== Mus musculus Acyl-coenzyme A amino acid N-acyltransferase 1 (Acnat1) [A2AKK5] ==

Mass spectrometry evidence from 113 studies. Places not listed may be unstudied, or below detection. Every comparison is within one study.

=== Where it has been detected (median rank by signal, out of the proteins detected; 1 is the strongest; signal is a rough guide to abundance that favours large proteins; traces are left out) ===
kidney | rank 1100 of 4800 (22 studies, middle half 780 to 1300)
kidney cortex | rank 740 of 1800 (1 study)
abscess interface (Mus musculus with Staphylococcus aureus) | rank 930 of 2200 (1 study)
liver | rank 1600 of 4900 (71 studies, middle half 1300 to 1900)
hepatocytes | rank 1900 of 6600 (3 studies, 890 to 2600)
glomerulus | rank 1500 of 4100 (2 studies, 980 to 2000)
urine | rank 1200 of 2000 (1 study)
small intestine epithelium | rank 2000 of 4900 (1 study)
intestinal epithelial cells | rank 2600 of 7300 (1 study)
jejunum | rank 2700 of 7600 (2 studies, 1400 to 3900)
colon epithelial cells | rank 2700 of 6800 (3 studies, 2100 to 3400)
hepatoma cells | rank 3100 of 8600 (1 study)
primary hepatocytes | rank 2300 of 4900 (2 studies, 1700 to 2900)
colon epithelium (Mus musculus with Citrobacter rodentium) | rank 2900 of 6300 (1 study)
small intestine | rank 3400 of 6900 (1 study)
brain | rank 5000 of 11000 (1 study)
Hepa 1-6 cells | rank 4300 of 7800 (1 study)
kidney tubules | rank 4200 of 6600 (1 study)
colon | rank 5000 of 9400 (2 studies, 4700 to 5300)
intestine | rank 5000 of 7800 (2 studies, 4700 to 5200)
brain endothelial cells | rank 5000 of 7200 (1 study)

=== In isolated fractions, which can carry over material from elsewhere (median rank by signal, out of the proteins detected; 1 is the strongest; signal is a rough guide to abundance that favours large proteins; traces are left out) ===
liver, mitochondria | rank 470 of 2400 (3 studies, 450 to 580)
kidney, extracted fraction | rank 620 of 2300 (1 study)
liver, cytoplasm | rank 1200 of 6600 (1 study)
kidney, nuclear extract | rank 1300 of 7200 (1 study)
liver, nuclear extract | rank 1800 of 6500 (1 study)

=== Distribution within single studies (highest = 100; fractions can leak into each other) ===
kidney 100, liver 62, brain 15
kidney 100
kidney 100, liver 75, brain 15

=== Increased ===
AEP knockout vs wild type — kidney lysosomal fractions of mice — 2.1-fold (n=3)
4 weeks vs 1 week of age — kidney of C57BL/6J mice — 7-fold (n=10)
DEN-induced tumor vs nontumor tissue of DEN-treated mice — mitochondria isolated from liver of adult C3H/HeJ mice — 1.6-fold (n=9)
Apc/Smad4 intestinal cancer cachexia vs wild-type littermates, females — liver of C57BL/6N-background mice — 1.3-fold (n=2)
CCl4 vs olive oil control — liver of male C57BL/6 mice — 1.8-fold (n=3)
HPRT1 DsiRNA lipid nanoparticles vs no lipid nanoparticles, wild type — liver of mice — 2-fold (n=3)
hepatocyte-specific Atg7 knockout vs control — cytoplasmic fraction of livers from 3-month-old C57BL/6 mice — 2.3-fold

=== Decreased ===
unilateral ureteral obstruction vs sham operation — kidney of adult mice — 7.5-fold (n=5)
liver-specific Uox knockout vs control — kidney of mice with hepatocyte-specific Uox deletion and control mice — 1.9-fold (n=6)
NPLC0393 vs no NPLC0393, both with CCl4 — liver of male C57BL/6 mice — 1.7-fold (n=3)
hepatocyte Tsc1 knockout with RagA GTP vs wild type — livers of adult female mice after 24 h fasting — 1.4-fold (n=4)

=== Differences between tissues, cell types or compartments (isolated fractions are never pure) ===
abscess interface vs cortex, 10 days post infection — Mus musculus — quantified only in Cortex 10 dpi (n=2)
kidney vs brain — Mus musculus — 6.5-fold higher (n=2)
kidney vs liver, ZT4 — Mus musculus nuclear extract — 1.7-fold higher (n=3)
kidney vs liver, ZT10 — Mus musculus nuclear extract — 3.7-fold higher (n=3)
abscess vs cortex, 10 days post infection — Mus musculus — quantified only in Cortex 10 dpi (n=2)
liver vs brain — Mus musculus — 4.1-fold higher (n=2)
liver vs brain — Mus musculus — 4.9-fold higher (n=2)
lung vs kidney — Mus musculus — quantified only in kidney (n=3)
lung vs liver, ZT10 — Mus musculus nuclear extract — quantified only in Liver ZT10 (n=3)